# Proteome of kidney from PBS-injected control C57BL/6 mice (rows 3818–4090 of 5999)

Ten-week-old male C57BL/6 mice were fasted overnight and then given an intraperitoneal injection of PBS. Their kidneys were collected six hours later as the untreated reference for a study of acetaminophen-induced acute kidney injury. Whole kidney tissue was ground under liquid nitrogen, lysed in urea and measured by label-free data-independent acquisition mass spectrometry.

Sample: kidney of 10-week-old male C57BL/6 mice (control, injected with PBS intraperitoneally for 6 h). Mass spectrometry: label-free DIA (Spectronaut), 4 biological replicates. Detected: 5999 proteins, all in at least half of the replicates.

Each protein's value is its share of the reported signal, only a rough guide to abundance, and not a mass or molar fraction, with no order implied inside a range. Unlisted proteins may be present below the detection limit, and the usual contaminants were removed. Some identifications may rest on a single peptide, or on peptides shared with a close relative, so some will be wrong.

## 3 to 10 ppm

| symbol | accession | description |
| --- | --- | --- |
| A1bg | Q19LI2 | Alpha-1B-glycoprotein |
| Abcc3 | B2RX12 | ATP-binding cassette sub-family C member 3 |
| Abi2 | P62484 | Abl interactor 2 |
| Acsl3 | Q9CZW4 | Fatty acid CoA ligase Acsl3 |
| Actl6a | Q9Z2N8 | Actin-like protein 6A |
| Adck1 | Q9D0L4 | AarF domain-containing protein kinase 1 |
| Adck5 | Q80V03 | Uncharacterized aarF domain-containing protein kinase 5 |
| Adgrf5 | G5E8Q8 | Adhesion G protein-coupled receptor F5 |
| Adgrg1 | Q8K209 | Adhesion G-protein coupled receptor G1 |
| Agap1 | Q8BXK8 | Arf-GAP with GTPase, ANK repeat and PH domain-containing protein 1 |
| Agpat5 | Q9D1E8 | 1-acyl-sn-glycerol-3-phosphate acyltransferase epsilon |
| Akt2 | Q60823 | RAC-beta serine/threonine-protein kinase |
| Aldh3b2/Aldh3b3/Aldh3b1 | E9Q3E1 | Aldehyde dehydrogenase family 3 member B2 |
| Alg2 | Q9DBE8 | Alpha-1,3/1,6-mannosyltransferase ALG2 |
| Alkbh3 | Q8K1E6 | Alpha-ketoglutarate-dependent dioxygenase alkB homolog 3 |
| Ampd3 | O08739 | AMP deaminase 3 |
| Anapc7 | Q9WVM3 | Anaphase-promoting complex subunit 7 |
| Ank2 | Q8C8R3 | Ankyrin-2 |
| Ap1s2 | Q9DB50 | AP-1 complex subunit sigma-2 |
| Apoa2 | P09813 | Apolipoprotein A-II |
| Arhgap35 | Q91YM2 | Rho GTPase-activating protein 35 |
| Armc8 | Q9DBR3 | Armadillo repeat-containing protein 8 |
| Asb13 | Q8VBX0 | Ankyrin repeat and SOCS box protein 13 |
| Aspscr1 | Q8VBT9 | Tether containing UBX domain for GLUT4 |
| Atp7a | Q64430 | Copper-transporting ATPase 1 |
| Atxn2 | O70305 | Ataxin-2 |
| Avl9 | Q80U56 | Late secretory pathway protein AVL9 homolog |
| Bad | Q61337 | Bcl2-associated agonist of cell death |
| Bag2 | Q91YN9 | BAG family molecular chaperone regulator 2 |
| Bag3 | Q9JLV1 | BAG family molecular chaperone regulator 3 |
| Baiap2l1 | Q9DBJ3 | BAR/IMD domain-containing adapter protein 2-like 1 |
| Bcat1 | P24288 | Branched-chain-amino-acid aminotransferase, cytosolic |
| Bccip | Q9CWI3 | BRCA2 and CDKN1A-interacting protein |
| Bles03 | Q8VD62 | UPF0696 protein C11orf68 homolog |
| Bloc1s4 | Q8VED2 | Biogenesis of lysosome-related organelles complex 1 subunit 4 |
| Bola2 | Q8BGS2 | BolA-like protein 2 |
| Bpnt2 | Q80V26 | Golgi-resident adenosine 3',5'-bisphosphate 3'-phosphatase |
| Bspry | Q80YW5 | B box and SPRY domain-containing protein |
| Bud31 | Q6PGH1 | Protein BUD31 homolog |
| Camsap3 | Q80VC9 | Calmodulin-regulated spectrin-associated protein 3 |
| Cav2 | Q9WVC3 | Caveolin-2 |
| Cavin3 | Q91VJ2 | Caveolae-associated protein 3 |
| Cc2d1b | Q8BRN9 | Coiled-coil and C2 domain-containing protein 1B |
| Cd48 | P18181 | CD48 antigen |
| Cd93 | O89103 | Complement component C1q receptor |
| Cdc16 | Q8R349 | Cell division cycle protein 16 homolog |
| Cdc26 | Q99JP4 | Anaphase-promoting complex subunit CDC26 |
| Cdc34 | Q8CFI2 | Ubiquitin-conjugating enzyme E2 R1 |
| Cdk6 | Q64261 | Cyclin-dependent kinase 6 |
| Cdkn1b | P46414 | Cyclin-dependent kinase inhibitor 1B |
| Ces1e | Q64176 | Carboxylesterase 1E |
| Cideb | O70303 | Lipid transferase CIDEB |
| Cirbp | P60824 | Cold-inducible RNA-binding protein |
| Clec3b | P43025 | Tetranectin |
| Cmc4 | Q61908 | Cx9C motif-containing protein 4 |
| Cmtr1 | Q9DBC3 | Cap-specific mRNA (nucleoside-2'-O-)-methyltransferase 1 |
| Cnnm2 | Q3TWN3 | Metal transporter CNNM2 |
| Cnot3 | Q8K0V4 | CCR4-NOT transcription complex subunit 3 |
| Cnot7 | Q60809 | CCR4-NOT transcription complex subunit 7 |
| Cnp | P16330 | 2',3'-cyclic-nucleotide 3'-phosphodiesterase |
| Coq6 | Q8R1S0 | Ubiquinone biosynthesis monooxygenase COQ6, mitochondrial |
| Cox19 | Q8K0C8 | Cytochrome c oxidase assembly protein COX19 |
| Cradd | O88843 | Death domain-containing protein CRADD |
| Crlf3 | Q9Z2L7 | Cytokine receptor-like factor 3 |
| Cryab | P23927 | Alpha-crystallin B chain |
| Cstf1 | Q99LC2 | Cleavage stimulation factor subunit 1 |
| Ctnnal1 | O88327 | Alpha-catulin |
| Dctn6 | Q9WUB4 | Dynactin subunit 6 |
| Ddhd2 | Q80Y98 | Triacylglycerol hydrolase DDHD2 |
| Ddi1 | Q9DAF3 | Protein DDI1 homolog 1 |
| Ddx41 | Q91VN6 | Probable ATP-dependent RNA helicase DDX41 |
| Dennd1a | Q8K382 | DENN domain-containing protein 1A |
| Dhx29 | Q6PGC1 | ATP-dependent RNA helicase DHX29 |
| Dnajc19 | Q9CQV7 | Mitochondrial import inner membrane translocase subunit TIM14 |
| Dnajc9 | Q91WN1 | DnaJ homolog subfamily C member 9 |
| Dock9 | Q8BIK4 | Dedicator of cytokinesis protein 9 |
| Dsp | E9Q557 | Desmoplakin |
| Eef1akmt2 | Q9D853 | EEF1A lysine methyltransferase 2 |
| Elmo2 | Q8BHL5 | Engulfment and cell motility protein 2 |
| Emg1 | O35130 | Ribosomal RNA small subunit methyltransferase NEP1 |
| Eml3 | Q8VC03 | Echinoderm microtubule-associated protein-like 3 |
| Eml4 | Q3UMY5 | Echinoderm microtubule-associated protein-like 4 |
| Erbb2 | P70424 | Receptor tyrosine-protein kinase erbB-2 |
| Ergic3 | Q9CQE7 | Endoplasmic reticulum-Golgi intermediate compartment protein 3 |
| Erlec1 | Q8VEH8 | Endoplasmic reticulum lectin 1 |
| Esrp1 | Q3US41 | Epithelial splicing regulatory protein 1 |
| Esrrb | Q61539 | Steroid hormone receptor ERR2 |
| Exosc10 | P56960 | Exosome complex component 10 |
| Exosc5 | Q9CRA8 | Exosome complex component RRP46 |
| Fam91a1 | Q3UVG3 | Protein FAM91A1 |
| Fam98a | Q3TJZ6 | Protein FAM98A |
| Fkbp8 | O35465 | Peptidyl-prolyl cis-trans isomerase FKBP8 |
| Fnbp1 | Q80TY0 | Formin-binding protein 1 |
| Fndc3a | Q8BX90 | Fibronectin type-III domain-containing protein 3A |
| Frmd8 | Q3UFK8 | FERM domain-containing protein 8 |
| Fto | Q8BGW1 | Alpha-ketoglutarate-dependent dioxygenase FTO |
| Fut8 | Q9WTS2 | Alpha-(1,6)-fucosyltransferase |
| Gbp7 | Q91Z40 | Guanylate-binding protein 7 |
| Gdpd3 | Q99LY2 | Lysophospholipase D GDPD3 |
| Gigyf2 | Q6Y7W8 | GRB10-interacting GYF protein 2 |
| Gpkow | Q56A08 | G-patch domain and KOW motifs-containing protein |
| Gpr89 | Q8BS95 | Golgi pH regulator |
| Grb7 | Q03160 | Growth factor receptor-bound protein 7 |
| Grk3 | Q3UYH7 | G protein-coupled receptor kinase 3 |
| Gstm6 | O35660 | Glutathione S-transferase Mu 6 |
| Gtpbp3 | Q923K4 | 5-taurinomethyluridine-[tRNA] synthase subunit GTPB3, mitochondrial |
| Gtpbp8 | Q9CY28 | GTP-binding protein 8 |
| Hemk2 | Q6SKR2 | Methyltransferase HEMK2 |
| Hip1 | Q8VD75 | Huntingtin-interacting protein 1 |
| Hnf4a | P49698 | Hepatocyte nuclear factor 4-alpha |
| Igbp1 | Q61249 | Immunoglobulin-binding protein 1 |
| Igkv12-41 | P01635 | Immunoglobulin kappa chain variable 12-41 |
| Ints11 | Q9CWS4 | Integrator complex subunit 11 |
| Irf2bp1 | Q8R3Y8 | Interferon regulatory factor 2-binding protein 1 |
| Irgq | Q8VIM9 | Immunity-related GTPase family Q protein |
| Itga5 | P11688 | Integrin alpha-5 |
| Itsn1 | Q9Z0R4 | Intersectin-1 |
| Kcmf1 | Q80UY2 | E3 ubiquitin-protein ligase KCMF1 |
| Kcnj16 | Q9Z307 | Inward rectifier potassium channel 16 |
| Kif13a | Q9EQW7 | Kinesin-like protein KIF13A |
| Kif16b | B1AVY7 | Kinesin-like protein KIF16B |
| Kif1c | O35071 | Kinesin-like protein KIF1C |
| Lamtor5 | Q9D1L9 | Ragulator complex protein LAMTOR5 |
| Larp7 | Q05CL8 | La-related protein 7 |
| Letmd1 | Q924L1 | LETM1 domain-containing protein 1 |
| Lhpp | Q9D7I5 | Phospholysine phosphohistidine inorganic pyrophosphate phosphatase |
| Limch1 | Q3UH68 | LIM and calponin homology domains-containing protein 1 |
| Lrrc19 | Q8BZT5 | Leucine-rich repeat-containing protein 19 |
| Lrrc8d | Q8BGR2 | Volume-regulated anion channel subunit LRRC8D |
| Lrrfip2 | Q91WK0 | Leucine-rich repeat flightless-interacting protein 2 |
| Ltbp4 | Q8K4G1 | Latent-transforming growth factor beta-binding protein 4 |
| Mad1l1 | Q9WTX8 | Mitotic spindle assembly checkpoint protein MAD1 |
| Man1a2 | P39098 | Mannosyl-oligosaccharide 1,2-alpha-mannosidase IB |
| Mapk12 | O08911 | Mitogen-activated protein kinase 12 |
| Marcks | P26645 | Myristoylated alanine-rich C-kinase substrate |
| Mat1a | Q91X83 | S-adenosylmethionine synthase isoform type-1 |
| Mfsd10 | Q9D2V8 | Major facilitator superfamily domain-containing protein 10 |
| Miga2 | Q8BK03 | Mitoguardin 2 |
| Mink1 | Q9JM52 | Misshapen-like kinase 1 |
| Mrc2 | Q64449 | C-type mannose receptor 2 |
| Mrto4 | Q9D0I8 | mRNA turnover protein 4 homolog |
| Mtg1 | Q8R2R6 | Mitochondrial ribosome-associated GTPase 1 |
| Mtmr10 | Q7TPM9 | Myotubularin-related protein 10 |
| Mtnd5 | P03921 | NADH-ubiquinone oxidoreductase chain 5 |
| Myo7a | P97479 | Unconventional myosin-VIIa |
| Naa30 | Q8CES0 | N-alpha-acetyltransferase 30 |
| Nacc1/Nacc2 | Q7TSZ8 | Nucleus accumbens-associated protein 1 |
| Nat8f2 | Q8CHQ9 | N-acetyltransferase family 8 member 2 |
| Nbea | Q9EPN1 | Neurobeachin |
| Nbeal2 | Q6ZQA0 | Neurobeachin-like protein 2 |
| Ncf2 | O70145 | Neutrophil cytosol factor 2 |
| Ndel1 | Q9ERR1 | Nuclear distribution protein nudE-like 1 |
| Ndufb1 | P0DN34 | NADH dehydrogenase [ubiquinone] 1 beta subcomplex subunit 1 |
| Ndufb4 | Q9CQC7 | NADH dehydrogenase [ubiquinone] 1 beta subcomplex subunit 4 |
| Nfia | Q02780 | Nuclear factor 1 A-type |
| Ngp | O08692 | Neutrophilic granule protein |
| Nhp2 | Q9CRB2 | H/ACA ribonucleoprotein complex subunit 2 |
| Nos1ap | Q9D3A8 | Carboxyl-terminal PDZ ligand of neuronal nitric oxide synthase protein |
| Nphs1 | Q9QZS7 | Nephrin |
| Nufip2 | Q5F2E7 | FMR1-interacting protein NUFIP2 |
| Nup107 | Q8BH74 | Nuclear pore complex protein Nup107 |
| Orm1 | Q60590 | Alpha-1-acid glycoprotein 1 |
| Osbpl11 | Q8CI95 | Oxysterol-binding protein-related protein 11 |
| Osbpl3 | Q9DBS9 | Oxysterol-binding protein-related protein 3 |
| Pacc1 | Q9D771 | Proton-activated chloride channel |
| Pacs1 | Q8K212 | Phosphofurin acidic cluster sorting protein 1 |
| Paf1 | Q8K2T8 | RNA polymerase II-associated factor 1 homolog |
| Pcif1 | P59114 | mRNA (2'-O-methyladenosine-N(6)-)-methyltransferase |
| Pde6d | O55057 | Retinal rod rhodopsin-sensitive cGMP 3',5'-cyclic phosphodiesterase subunit delta |
| Pelo | Q80X73 | Protein pelota homolog |
| Pf4 | Q9Z126 | Platelet factor 4 |
| Pgam5 | Q8BX10 | Serine/threonine-protein phosphatase PGAM5, mitochondrial |
| Pih1d1 | Q9CQJ2 | PIH1 domain-containing protein 1 |
| Pip4p2 | Q9CZX7 | Type 2 phosphatidylinositol 4,5-bisphosphate 4-phosphatase |
| Plbd1 | Q8VCI0 | Phospholipase B-like 1 |
| Pld4 | Q8BG07 | 5'-3' exonuclease PLD4 |
| Pnkd | Q69ZP3 | Probable thioesterase PNKD |
| Poglut3 | G5E897 | Protein O-glucosyltransferase 3 |
| Polb | Q8K409 | DNA polymerase beta |
| Polr2a | P08775 | DNA-directed RNA polymerase II subunit RPB1 |
| Ppp2r1b | Q7TNP2 | Serine/threonine-protein phosphatase 2A 65 kDa regulatory subunit A beta isoform |
| Ppp3cb | P48453 | Serine/threonine-protein phosphatase 2B catalytic subunit beta isoform |
| Ppp4r3a | Q6P2K6 | Serine/threonine-protein phosphatase 4 regulatory subunit 3A |
| Prorp | Q8JZY4 | Mitochondrial ribonuclease P catalytic subunit |
| Prpsap1 | Q9D0M1 | Phosphoribosyl pyrophosphate synthase-associated protein 1 |
| Psip1 | Q99JF8 | PC4 and SFRS1-interacting protein |
| Psmb1 | O09061 | Proteasome subunit beta type-1 |
| Psme3ip1 | Q91WE2 | PSME3-interacting protein |
| Psmg1 | Q9JK23 | Proteasome assembly chaperone 1 |
| Ptk7 | Q8BKG3 | Inactive tyrosine-protein kinase 7 |
| Ptprd | Q64487 | Receptor-type tyrosine-protein phosphatase delta |
| Q80WR5 | Q80WR5 | UPF0688 protein C1orf174 homolog |
| Rab22a | P35285 | Ras-related protein Rab-22A |
| Rabgef1 | Q9JM13 | Rab5 GDP/GTP exchange factor |
| Rad50 | P70388 | DNA repair protein RAD50 |
| Ralbp1 | Q62172 | RalA-binding protein 1 |
| Ranbp9 | P69566 | Ran-binding protein 9 |
| Rela | Q04207 | Transcription factor p65 |
| Rhob | P62746 | Rho-related GTP-binding protein RhoB |
| Ripor1 | Q68FE6 | Rho family-interacting cell polarization regulator 1 |
| Rnf123 | Q5XPI3 | E3 ubiquitin-protein ligase RNF123 |
| Rnf2 | Q9CQJ4 | E3 ubiquitin-protein ligase RING2 |
| Rnf25 | Q9QZR0 | E3 ubiquitin-protein ligase RNF25 |
| Rpl39 | P62892 | Large ribosomal subunit protein eL39 |
| Rprd1b | Q9CSU0 | Regulation of nuclear pre-mRNA domain-containing protein 1B |
| Rps5 | P97461 | Small ribosomal subunit protein uS7 |
| Saa4 | P31532 | Serum amyloid A-4 protein |
| Sap30bp | Q02614 | SAP30-binding protein |
| Sars2 | Q9JJL8 | Serine--tRNA ligase, mitochondrial |
| Sdf4 | Q61112 | 45 kDa calcium-binding protein |
| Sestd1 | Q80UK0 | SEC14 domain and spectrin repeat-containing protein 1 |
| Setd7 | Q8VHL1 | Histone-lysine N-methyltransferase SETD7 |
| Shank3 | Q4ACU6 | SH3 and multiple ankyrin repeat domains protein 3 |
| Shc1 | P98083 | SHC-transforming protein 1 |
| Sik3 | Q6P4S6 | Serine/threonine-protein kinase SIK3 |
| Slc22a22 | Q8R0S9 | Solute carrier family 22 member 22 |
| Slc28a1 | E9PXX9 | Sodium/nucleoside cotransporter 1 |
| Slc35b4 | Q8CIA5 | Nucleotide sugar transporter SLC35B4 |
| Slc6a12 | P31651 | Sodium- and chloride-dependent betaine transporter |
| Slc6a8 | Q8VBW1 | Sodium- and chloride-dependent creatine transporter 1 |
| Slco1a1 | Q9QXZ6 | Solute carrier organic anion transporter family member 1A1 |
| Sltm | Q8CH25 | SAFB-like transcription modulator |
| Smad2 | Q62432 | Mothers against decapentaplegic homolog 2 |
| Smarca4 | Q3TKT4 | SWI/SNF-related matrix-associated actin-dependent regulator of chromatin subfamily A member 4 |
| Smpd4 | Q6ZPR5 | Sphingomyelin phosphodiesterase 4 |
| Snx29 | Q9D3S3 | Sorting nexin-29 |
| Snx30 | Q8CE50 | Sorting nexin-30 |
| Son | Q9QX47 | Protein SON |
| Spryd4 | Q91WK1 | SPRY domain-containing protein 4 |
| Sqstm1 | Q64337 | Sequestosome-1 |
| Srgap2 | Q91Z67 | SLIT-ROBO Rho GTPase-activating protein 2 |
| Ssh3 | Q8K330 | Protein phosphatase Slingshot homolog 3 |
| St6galnac2 | P70277 | Alpha-N-acetylgalactosaminide alpha-2,6-sialyltransferase 2 |
| Stard3nl | Q9DCI3 | STARD3 N-terminal-like protein |
| Ston2 | Q8BZ60 | Stonin-2 |
| Stx3 | Q64704 | Syntaxin-3 |
| Stxbp6 | Q8R3T5 | Syntaxin-binding protein 6 |
| Tab1 | Q8CF89 | TGF-beta-activated kinase 1 and MAP3K7-binding protein 1 |
| Taok1 | Q5F2E8 | Serine/threonine-protein kinase TAO1 |
| Tax1bp1 | Q3UKC1 | Tax1-binding protein 1 homolog |
| Tbc1d10b | Q8BHL3 | TBC1 domain family member 10B |
| Tbc1d8b | A3KGB4 | TBC1 domain family member 8B |
| Tefm | Q5SSK3 | Transcription elongation factor, mitochondrial |
| Tmem192 | Q9CXT7 | Transmembrane protein 192 |
| Toe1 | Q9D2E2 | Target of EGR1 protein 1 |
| Tomm20 | Q9DCC8 | Mitochondrial import receptor subunit TOM20 homolog |
| Tor1aip2 | Q8BYU6 | Torsin-1A-interacting protein 2 |
| Tor3a | Q9ER38 | Torsin-3A |
| Tpcn1 | Q9EQJ0 | Two pore calcium channel protein 1 |
| Trpv4 | Q9EPK8 | Transient receptor potential cation channel subfamily V member 4 |
| Tspan33 | Q8R3S2 | Tetraspanin-33 |
| Ttc19 | Q8CC21 | Tetratricopeptide repeat protein 19, mitochondrial |
| Tvp23b | Q9D8T4 | Golgi apparatus membrane protein TVP23 homolog B |
| Txndc12 | Q9CQU0 | Thioredoxin domain-containing protein 12 |
| Txnl4a | P83877 | Thioredoxin-like protein 4A |
| Ubap2 | Q91VX2 | Ubiquitin-associated protein 2 |
| Ubl7 | Q91W67 | Ubiquitin-like protein 7 |
| Uprt | B1AVZ0 | Uracil phosphoribosyltransferase homolog |
| Use1 | Q9CQ56 | Vesicle transport protein USE1 |
| Vdr | P48281 | Vitamin D3 receptor |
| Vps11 | Q91W86 | Vacuolar protein sorting-associated protein 11 homolog |
| Vps28 | Q9D1C8 | Vacuolar protein sorting-associated protein 28 homolog |
| Vps52 | Q8C754 | Vacuolar protein sorting-associated protein 52 homolog |
| Vti1b | O88384 | Vesicle transport through interaction with t-SNAREs homolog 1B |
| Washc2 | Q6PGL7 | WASH complex subunit 2 |
| Yif1a | Q91XB7 | Protein YIF1A |
| Yipf4 | Q8C407 | Protein YIPF4 |
| Ylpm1 | Q9R0I7 | YLP motif-containing protein 1 |
| Zc3h11a | Q6NZF1 | Zinc finger CCCH domain-containing protein 11A |
| Zdhhc6 | Q9CPV7 | Palmitoyltransferase ZDHHC6 |
| Zfpl1 | Q9DB43 | Zinc finger protein-like 1 |
| Zhx3 | Q8C0Q2 | Zinc fingers and homeoboxes protein 3 |
| Znf638 | Q61464 | Zinc finger protein 638 |